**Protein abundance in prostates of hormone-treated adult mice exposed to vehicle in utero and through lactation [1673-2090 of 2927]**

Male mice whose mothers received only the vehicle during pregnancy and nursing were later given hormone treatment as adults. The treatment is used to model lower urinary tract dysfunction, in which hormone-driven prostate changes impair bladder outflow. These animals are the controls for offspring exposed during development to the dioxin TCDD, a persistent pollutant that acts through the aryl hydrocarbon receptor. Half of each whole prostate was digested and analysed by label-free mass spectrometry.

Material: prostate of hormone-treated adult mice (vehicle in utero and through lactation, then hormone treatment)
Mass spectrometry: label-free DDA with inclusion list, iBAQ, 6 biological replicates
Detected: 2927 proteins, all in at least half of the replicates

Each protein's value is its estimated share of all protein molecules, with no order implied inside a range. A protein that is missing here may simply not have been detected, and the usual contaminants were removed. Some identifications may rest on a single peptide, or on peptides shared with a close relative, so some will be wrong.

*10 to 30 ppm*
Abcd3 ATP-binding cassette sub-family D member 3
Acaca Acetyl-CoA carboxylase 1
Acad10 Acyl-CoA dehydrogenase family member 10
Acad9 Complex I assembly factor ACAD9, mitochondrial
Acot9 Acyl-coenzyme A thioesterase 9, mitochondrial
Acox1 Peroxisomal acyl-coenzyme A oxidase 1
Actbl2 Beta-actin-like protein 2
Actl6a Actin-like protein 6A
Adam10 Disintegrin and metalloproteinase domain-containing protein 10
Adpgk ADP-dependent glucokinase
Adprs ADP-ribosylhydrolase ARH3
Adss2 Adenylosuccinate synthetase isozyme 2
Afdn Afadin
Agpat1 1-acyl-sn-glycerol-3-phosphate acyltransferase alpha
Agpat2 1-acyl-sn-glycerol-3-phosphate acyltransferase beta
Agpat3 1-acyl-sn-glycerol-3-phosphate acyltransferase gamma
Ahcyl1 S-adenosylhomocysteine hydrolase-like protein 1
Akr1c13 Aldo-keto reductase family 1 member C13
Akr1e2 1,5-anhydro-D-fructose reductase
Aldh3a1 Aldehyde dehydrogenase, dimeric NADP-preferring
Aldoc Fructose-bisphosphate aldolase C
Alpl Alkaline phosphatase, tissue-nonspecific isozyme
Ank3 Ankyrin-3
Ap1m2 AP-1 complex subunit mu-2
Ap2s1 AP-2 complex subunit sigma
Ap3d1 AP-3 complex subunit delta-1
Ap3s1 AP-3 complex subunit sigma-1
Api5 Apoptosis inhibitor 5
Arfgap1 ADP-ribosylation factor GTPase-activating protein 1
Arfip2 Arfaptin-2
Arglu1 Arginine and glutamate-rich protein 1
Arpin Arpin
As3mt Arsenite methyltransferase
Atg3 Ubiquitin-like-conjugating enzyme ATG3
Atp12a Potassium-transporting ATPase alpha chain 2
Atp13a1 Endoplasmic reticulum transmembrane helix translocase
Atp1a2 Sodium/potassium-transporting ATPase subunit alpha-2
Atp2a3 Sarcoplasmic/endoplasmic reticulum calcium ATPase 3
Atp2b1 Plasma membrane calcium-transporting ATPase 1
Atp6v0a1 V-type proton ATPase 116 kDa subunit a 1
Atp6v1c1 V-type proton ATPase subunit C 1
Atp6v1h V-type proton ATPase subunit H
Atxn10 Ataxin-10
Bag2 BAG family molecular chaperone regulator 2
Baiap2 BAR/IMD domain-containing adapter protein 2
Bckdha 2-oxoisovalerate dehydrogenase subunit alpha, mitochondrial
Bin1 Myc box-dependent-interacting protein 1
Blmh Bleomycin hydrolase
Bnip1 Vesicle transport protein SEC20
Cab39 Calcium-binding protein 39
Cab39l Calcium-binding protein 39-like
Casp3 Caspase-3
Cast Calpastatin
Cav2 Caveolin-2
Cbs Cystathionine beta-synthase
Cd82 CD82 antigen
Cdk5rap3 CDK5 regulatory subunit-associated protein 3
Cds2 Phosphatidate cytidylyltransferase 2
Cfb Complement factor B
Cfd Complement factor D
Chmp2a Charged multivesicular body protein 2a
Chmp3 Charged multivesicular body protein 3
Chmp6 Charged multivesicular body protein 6
Cirbp Cold-inducible RNA-binding protein
Cldn8 Claudin-8
Clec10a C-type lectin domain family 10 member A
Clybl Citramalyl-CoA lyase, mitochondrial
Cma1 Chymase
Coa6 Cytochrome c oxidase assembly factor 6 homolog
Cobll1 Cordon-bleu protein-like 1
Col14a1 Collagen alpha-1(XIV) chain
Col18a1 Collagen alpha-1(XVIII) chain
Col4a1 Collagen alpha-1(IV) chain
Commd6 COMM domain-containing protein 6
Coro1a Coronin-1A
Coro2a Coronin-2A
Cpa3 Mast cell carboxypeptidase A
Cpped1 Serine/threonine-protein phosphatase CPPED1
Cpt1a Carnitine O-palmitoyltransferase 1, liver isoform
Cpt1b Carnitine O-palmitoyltransferase 1, muscle isoform
Cryz Quinone oxidoreductase
Ctsh Pro-cathepsin H
Cyb5r1 NADH-cytochrome b5 reductase 1
Cyfip1 Cytoplasmic FMR1-interacting protein 1
Czib CXXC motif containing zinc binding protein
Dctn1 Dynactin subunit 1
Dctn5 Dynactin subunit 5
Dcun1d1 DCN1-like protein 1
Ddi2 Protein DDI1 homolog 2
Denr Density-regulated protein
Derl1 Derlin-1
Derl3 Derlin-3
Dglucy D-glutamate cyclase, mitochondrial
Dguok Deoxyguanosine kinase, mitochondrial
Dhx15 ATP-dependent RNA helicase DHX15
Dlg1 Disks large homolog 1
Dnajb6 DnaJ homolog subfamily B member 6
Dnajc11 DnaJ homolog subfamily C member 11
Dnase1l2 Deoxyribonuclease-1-like 2
Dnm1l Dynamin-1-like protein
Drg1 Developmentally-regulated GTP-binding protein 1
Drg2 Developmentally-regulated GTP-binding protein 2
Dst Dystonin
Dync1li1 Cytoplasmic dynein 1 light intermediate chain 1
Dync1li2 Cytoplasmic dynein 1 light intermediate chain 2
Echdc2 Enoyl-CoA hydratase domain-containing protein 2, mitochondrial
Eci2 Enoyl-CoA delta isomerase 2
Edf1 Endothelial differentiation-related factor 1
Eftud2 116 kDa U5 small nuclear ribonucleoprotein component
Eif2b1 Translation initiation factor eIF2B subunit alpha
Eif3h Eukaryotic translation initiation factor 3 subunit H
Eif4ebp2 Eukaryotic translation initiation factor 4E-binding protein 2
Elapor1 Endosome/lysosome-associated apoptosis and autophagy regulator 1
Elovl1 Very long chain fatty acid elongase 1
Emc1 ER membrane protein complex subunit 1
Emc4 ER membrane protein complex subunit 4
Emd Emerin
Eml1 Echinoderm microtubule-associated protein-like 1
Endod1 Endonuclease domain-containing 1 protein
Entpd1 Ectonucleoside triphosphate diphosphohydrolase 1
Erap1 Endoplasmic reticulum aminopeptidase 1
Ermp1 Endoplasmic reticulum metallopeptidase 1
Esyt2 Extended synaptotagmin-2
Ethe1 Persulfide dioxygenase ETHE1, mitochondrial
F11r Junctional adhesion molecule A
Faah Fatty-acid amide hydrolase 1
FAM120A Constitutive coactivator of PPAR-gamma-like protein 1
Fam98b Protein FAM98B
Fdx1 Adrenodoxin, mitochondrial
Fech Ferrochelatase, mitochondrial
Fetub Fetuin-B
Fhl3 Four and a half LIM domains protein 3
Fkbp8 Peptidyl-prolyl cis-trans isomerase FKBP8
Flot2 Flotillin-2
Ftl1 Ferritin light chain 1
G3bp1 Ras GTPase-activating protein-binding protein 1
G6pc3 Glucose-6-phosphatase 3
Gar1 H/ACA ribonucleoprotein complex subunit 1
Gart Trifunctional purine biosynthetic protein adenosine-3
Gba1 Lysosomal acid glucosylceramidase
Gbe1 1,4-alpha-glucan-branching enzyme
Gcc2 GRIP and coiled-coil domain-containing protein 2
Gcdh Glutaryl-CoA dehydrogenase, mitochondrial
Gdpd1 Lysophospholipase D GDPD1
Get3 ATPase GET3
Gltp Glycolipid transfer protein
Gmpr GMP reductase 1
Gna11 Guanine nucleotide-binding protein subunit alpha-11
Gna13 Guanine nucleotide-binding protein subunit alpha-13
Gne Bifunctional UDP-N-acetylglucosamine 2-epimerase/N-acetylmannosamine kinase
Golga2 Golgin subfamily A member 2
Golga5 Golgin subfamily A member 5
Golph3 Golgi phosphoprotein 3
Gosr1 Golgi SNAP receptor complex member 1
Gpld1 Phosphatidylinositol-glycan-specific phospholipase D
Gusb Beta-glucuronidase
Gyg1 Glycogenin-1
Hacd3 Very-long-chain (3R)-3-hydroxyacyl-CoA dehydratase 3
Hexa Beta-hexosaminidase subunit alpha
Hexb Beta-hexosaminidase subunit beta
Hgs Hepatocyte growth factor-regulated tyrosine kinase substrate
Hic2 Hypermethylated in cancer 2 protein
Hint2 Adenosine 5'-monophosphoramidase HINT2
Hmgcs2 Hydroxymethylglutaryl-CoA synthase, mitochondrial
Hmgn5 High mobility group nucleosome-binding domain-containing protein 5
Hopx Homeodomain-only protein
Hp Haptoglobin
Hrg Histidine-rich glycoprotein
Hsbp1 Heat shock factor-binding protein 1
Hsdl2 Hydroxysteroid dehydrogenase-like protein 2
Hspb7 Heat shock protein beta-7
Htatip2 Protein HTATIP2
Iars1 Isoleucine--tRNA ligase, cytoplasmic
Ilf3 Interleukin enhancer-binding factor 3
Ilvbl 2-hydroxyacyl-CoA lyase 2
Impdh2 Inosine-5'-monophosphate dehydrogenase 2
Ipo7 Importin-7
Irgm1 Immunity-related GTPase family M protein 1
Iscu Iron-sulfur cluster assembly enzyme ISCU
Isyna1 Inositol-3-phosphate synthase 1
Itga5 Integrin alpha-5
Itih1 Inter-alpha-trypsin inhibitor heavy chain H1
Itih4 Inter alpha-trypsin inhibitor, heavy chain 4
Kctd12 BTB/POZ domain-containing protein KCTD12
Kdelr2 ER lumen protein-retaining receptor 2
Klk1b21 Kallikrein 1-related peptidase b21
Kpna3 Importin subunit alpha-4
Kpna4 Importin subunit alpha-3
Kyat3 Kynurenine--oxoglutarate transaminase 3
Lactb2 Endoribonuclease LACTB2
Lama2 Laminin subunit alpha-2
Lama4 Laminin subunit alpha-4
Lama5 Laminin subunit alpha-5
Lamtor2 Ragulator complex protein LAMTOR2
Letm1 Mitochondrial proton/calcium exchanger protein
Letmd1 LETM1 domain-containing protein 1
Lipe Hormone-sensitive lipase
Lmcd1 LIM and cysteine-rich domains protein 1
Lpcat3 Lysophospholipid acyltransferase 5
Lrpprc Leucine-rich PPR motif-containing protein, mitochondrial
Lrrc47 Leucine-rich repeat-containing protein 47
Lsm4 U6 snRNA-associated Sm-like protein LSm4
Lsm8 U6 snRNA-associated Sm-like protein LSm8
Lyz2 Lysozyme C-2
M6pr Cation-dependent mannose-6-phosphate receptor
Macrod1 ADP-ribose glycohydrolase MACROD1
Man2b1 Lysosomal alpha-mannosidase
Maoa Amine oxidase [flavin-containing] A
Map1b Microtubule-associated protein 1B
Map2k1 Dual specificity mitogen-activated protein kinase kinase 1
Map3k19 Mitogen-activated protein kinase kinase kinase 19
Mars1 Methionine--tRNA ligase, cytoplasmic
Mcee Methylmalonyl-CoA epimerase, mitochondrial
Mdp1 Magnesium-dependent phosphatase 1
Mettl26 Methyltransferase-like 26
Mia2 Melanoma inhibitory activity protein 2
Mia3 Transport and Golgi organization protein 1 homolog
Mien1 Migration and invasion enhancer 1
Mmgt1 ER membrane protein complex subunit 5
Mmp14 Matrix metalloproteinase-14
Mogs Mannosyl-oligosaccharide glucosidase
Mpst 3-mercaptopyruvate sulfurtransferase
Mrpl43 Large ribosomal subunit protein mL43
Msi2 RNA-binding protein Musashi homolog 2
Msra Mitochondrial peptide methionine sulfoxide reductase
Mtx2 Metaxin-2
Mybbp1a Myb-binding protein 1A
Mycbp c-Myc-binding protein
Myo1d Unconventional myosin-Id
Myo6 Unconventional myosin-VI
Myot Myotilin
Nae1 NEDD8-activating enzyme E1 regulatory subunit
Ncald Neurocalcin-delta
Ncln BOS complex subunit NCLN
Ncstn Nicastrin
Ndufa11 NADH dehydrogenase [ubiquinone] 1 alpha subcomplex subunit 11
Ndufa3 NADH dehydrogenase [ubiquinone] 1 alpha subcomplex subunit 3
Nenf Neudesin
Nhp2 H/ACA ribonucleoprotein complex subunit 2
Nomo1 BOS complex subunit NOMO1
Nop16 Nucleolar protein 16
Nqo2 Ribosyldihydronicotinamide dehydrogenase [quinone]
Nras GTPase NRas
Nudt11 Diphosphoinositol polyphosphate phosphohydrolase 3-beta
Nxn Nucleoredoxin
Odr4 Protein odr-4 homolog
Orm1 Alpha-1-acid glycoprotein 1
Osbp Oxysterol-binding protein 1
P01648 Ig kappa chain V-V region HP 91A3
P01843 Ig lambda-1 chain C region
P10404 MLV-related proviral Env polyprotein
Pafah1b2 Platelet-activating factor acetylhydrolase IB subunit alpha2
Pafah1b3 Platelet-activating factor acetylhydrolase IB subunit alpha1
Pcmt1 Protein-L-isoaspartate(D-aspartate) O-methyltransferase
Pcna Proliferating cell nuclear antigen
Pdcd10 Programmed cell death protein 10
Pdhx Pyruvate dehydrogenase protein X component, mitochondrial
Pdlim2 PDZ and LIM domain protein 2
Pecr Peroxisomal trans-2-enoyl-CoA reductase
Pfdn2 Prefoldin subunit 2
Pglyrp1 Peptidoglycan recognition protein 1
Pin1 Peptidyl-prolyl cis-trans isomerase NIMA-interacting 1
Pin4 Peptidyl-prolyl cis-trans isomerase NIMA-interacting 4
Pitpnb Phosphatidylinositol transfer protein beta isoform
Plaa Phospholipase A-2-activating protein
Plbd2 Putative phospholipase B-like 2
Pld3 5'-3' exonuclease PLD3
Plscr1 Phospholipid scramblase 1
Pmpcb Mitochondrial-processing peptidase subunit beta
Pnpo Pyridoxine-5'-phosphate oxidase
Pon1 Serum paraoxonase/arylesterase 1
Ppa2 Inorganic pyrophosphatase 2, mitochondrial
Ppic Peptidyl-prolyl cis-trans isomerase C
Ppid Peptidyl-prolyl cis-trans isomerase D
Ppil1 Peptidyl-prolyl cis-trans isomerase-like 1
Ppm1a Protein phosphatase 1A
Ppp1r14a Protein phosphatase 1 regulatory subunit 14A
Ppp1r2 Protein phosphatase inhibitor 2
Ppp2cb Serine/threonine-protein phosphatase 2A catalytic subunit beta isoform
Ppp2r2a Serine/threonine-protein phosphatase 2A 55 kDa regulatory subunit B alpha isoform
Praf2 PRA1 family protein 2
Prkag1 5'-AMP-activated protein kinase subunit gamma-1
Prkar2b cAMP-dependent protein kinase type II-beta regulatory subunit
Prom1 Prominin-1
Prorsd1 Prolyl-tRNA synthetase associated domain-containing protein 1
Prxl2a Peroxiredoxin-like 2A
Psip1 PC4 and SFRS1-interacting protein
Psme3 Proteasome activator complex subunit 3
Ptbp3 Polypyrimidine tract-binding protein 3
Ptgds Prostaglandin-H2 D-isomerase
Ptpn11 Tyrosine-protein phosphatase non-receptor type 11
Pts 6-pyruvoyl tetrahydrobiopterin synthase
Puf60 Poly(U)-binding-splicing factor PUF60
Pycr1 Pyrroline-5-carboxylate reductase 1, mitochondrial
Pygl Glycogen phosphorylase, liver form
Q9CRC3 UPF0235 protein C15orf40 homolog
Rab25 Ras-related protein Rab-25
Rab35 Ras-related protein Rab-35
Rab39b Ras-related protein Rab-39B
Rab3a Ras-related protein Rab-3A
Rab5a Ras-related protein Rab-5A
Rabep1 Rab GTPase-binding effector protein 1
Raly RNA-binding protein Raly
Ranbp3 Ran-binding protein 3
Rangap1 Ran GTPase-activating protein 1
Rbbp4 Histone-binding protein RBBP4
Rbm39 RNA-binding protein 39
Rcn3 Reticulocalbin-3
Rdh11 Retinol dehydrogenase 11
Rhoc Rho-related GTP-binding protein RhoC
Rnase4 Ribonuclease 4
Rnf7 RING-box protein 2
Rnps1 RNA-binding protein with serine-rich domain 1
Rpe Ribulose-phosphate 3-epimerase
Rpl38 Large ribosomal subunit protein eL38
Rras2 Ras-related protein R-Ras2
Rsrc2 Arginine/serine-rich coiled-coil protein 2
Rwdd1 RWD domain-containing protein 1
S100a9 Protein S100-A9
Sae1 SUMO-activating enzyme subunit 1
Safb Scaffold attachment factor B1
Samm50 Sorting and assembly machinery component 50 homolog
Scamp2 Secretory carrier-associated membrane protein 2
Scpep1 Retinoid-inducible serine carboxypeptidase
Sdcbp Syntenin-1
Sdr39u1 Epimerase family protein SDR39U1
Septin9 Septin-9
Serpina3n Serine protease inhibitor A3N
Serpinb5 Serpin B5
Serping1 Plasma protease C1 inhibitor
Sf3a1 Splicing factor 3A subunit 1
Sf3b1 Splicing factor 3B subunit 1
Sf3b3 Splicing factor 3B subunit 3
Sf3b5 Splicing factor 3B subunit 5
Sf3b6 Splicing factor 3B subunit 6
Sft2d2 Vesicle transport protein SFT2B
Sgcd Delta-sarcoglycan
Sh3gl1 Endophilin-A2
Sh3glb1 Endophilin-B1
Sirt2 NAD-dependent protein deacetylase sirtuin-2
Skic8 Superkiller complex protein 8
Slc16a1 Monocarboxylate transporter 1
Slc25a10 Mitochondrial dicarboxylate carrier
Slc25a24 Mitochondrial adenyl nucleotide antiporter SLC25A24
Slc25a35 Solute carrier family 25 member 35
Slc27a1 Long-chain fatty acid transport protein 1
Slc30a7 Zinc transporter 7
Slc44a4 Choline transporter-like protein 4
Slc7a4 Cationic amino acid transporter 4
Smarca5 SWI/SNF-related matrix-associated actin-dependent regulator of chromatin subfamily A member 5
Smc1a Structural maintenance of chromosomes protein 1A
Snca Alpha-synuclein
Snrpb Small nuclear ribonucleoprotein-associated protein B
Snrpg Small nuclear ribonucleoprotein G
Snx5 Sorting nexin-5
Snx9 Sorting nexin-9
Srrt Serrate RNA effector molecule homolog
Stk24 Serine/threonine-protein kinase 24
Stk39 STE20/SPS1-related proline-alanine-rich protein kinase
Stmn2 Stathmin-2
Strn3 Striatin-3
Stub1 E3 ubiquitin-protein ligase CHIP
Stx5 Syntaxin-5
Stx7 Syntaxin-7
Stx8 Syntaxin-8
Tax1bp3 Tax1-binding protein 3
Tbcb Tubulin-folding cofactor B
Tfam Transcription factor A, mitochondrial
Thop1 Thimet oligopeptidase
Thrap3 Thyroid hormone receptor-associated protein 3
Timm9 Mitochondrial import inner membrane translocase subunit Tim9
Tinagl1 Tubulointerstitial nephritis antigen-like
Tm9sf4 Transmembrane 9 superfamily member 4
Tmem19 Transmembrane protein 19
Tmem43 Transmembrane protein 43
Tmx3 Protein disulfide-isomerase TMX3
Tnpo1 Transportin-1
Tollip Toll-interacting protein
Topaz1 Protein TOPAZ1
Tor1aip1 Torsin-1A-interacting protein 1
Tor1b Torsin-1B
Tpk1 Thiamine pyrophosphokinase 1
Tpp1 Tripeptidyl-peptidase 1
Tpp2 Tripeptidyl-peptidase 2
Tram1 Translocating chain-associated membrane protein 1
Trappc3 Trafficking protein particle complex subunit 3
Tsc22d1 TSC22 domain family protein 1
Tsnax Translin-associated protein X
Tspan13 Tetraspanin-13
Ttn Titin
Tubb2b Tubulin beta-2B chain
Tubb3 Tubulin beta-3 chain
Tvp23b Golgi apparatus membrane protein TVP23 homolog B
Txnrd1 Thioredoxin reductase 1, cytoplasmic
Uba2 SUMO-activating enzyme subunit 2
Ube2r2 Ubiquitin-conjugating enzyme E2 R2
Ube2z Ubiquitin-conjugating enzyme E2 Z
Ubfd1 Ubiquitin domain-containing protein UBFD1
Ubqln1 Ubiquilin-1
Ufsp2 Ufm1-specific protease 2
Upk1b Uroplakin-1b
Upk2 Uroplakin-2
Vamp5 Vesicle-associated membrane protein 5
Vasp Vasodilator-stimulated phosphoprotein
Vbp1 Prefoldin subunit 3
Vkorc1l1 Vitamin K epoxide reductase complex subunit 1-like protein 1
Vps26a Vacuolar protein sorting-associated protein 26A
Vps26b Vacuolar protein sorting-associated protein 26B
Vps28 Vacuolar protein sorting-associated protein 28 homolog
Vps4b Vacuolar protein sorting-associated protein 4B
Vta1 Vacuolar protein sorting-associated protein VTA1 homolog
Vti1b Vesicle transport through interaction with t-SNAREs homolog 1B
Vtn Vitronectin
Vwa1 von Willebrand factor A domain-containing protein 1
Wasf2 Actin-binding protein WASF2
Wdr77 Methylosome protein WDR77
Xpo1 Exportin-1
Znf207 BUB3-interacting and GLEBS motif-containing protein ZNF207